**PA3696, TIGR00266 family protein, Pseudomonas aeruginosa**

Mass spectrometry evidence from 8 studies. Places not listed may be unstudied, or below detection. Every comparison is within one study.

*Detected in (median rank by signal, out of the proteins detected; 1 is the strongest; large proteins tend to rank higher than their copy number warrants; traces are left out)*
* cultured cells (Pseudomonas aeruginosa with Pseudomonas phage WCHPA-P1)	rank 850 of 3400 (1 study)
* cultured cells	rank 1200 of 3500 (6 studies, 830 to 1500)
* cultured cells (Pseudomonas aeruginosa with Pseudomonas phage phiKZ)	rank 1500 of 3000 (2 studies, 1300 to 1700)